## Calnexin (Canx), Mesocricetus auratus [A0A1U8C3K2]

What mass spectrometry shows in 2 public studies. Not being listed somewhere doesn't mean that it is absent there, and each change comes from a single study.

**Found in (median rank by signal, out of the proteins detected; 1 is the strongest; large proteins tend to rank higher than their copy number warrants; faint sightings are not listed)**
- inferior colliculus [no. 280 of 5000 (1 study)]
- BHK-21 cells [no. 390 of 7000 (1 study)]

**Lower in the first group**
- hamster BHK-21 fibroblast cells; 4 °C cold exposure vs 37 °C: 1.4-fold (n=4)